== 60S ribosomal protein L6 (LOC103653691), Zea mays ==

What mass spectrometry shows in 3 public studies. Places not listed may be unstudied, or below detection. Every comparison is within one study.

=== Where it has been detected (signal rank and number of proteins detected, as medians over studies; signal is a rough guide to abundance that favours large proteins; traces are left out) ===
  embryo: #740 of 1700 (1 study)
  root: #660 of 1000 (1 study)

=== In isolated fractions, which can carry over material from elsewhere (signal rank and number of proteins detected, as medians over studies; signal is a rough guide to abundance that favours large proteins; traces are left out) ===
  leaf, depleted of abundant proteins: #360 of 2100 (1 study)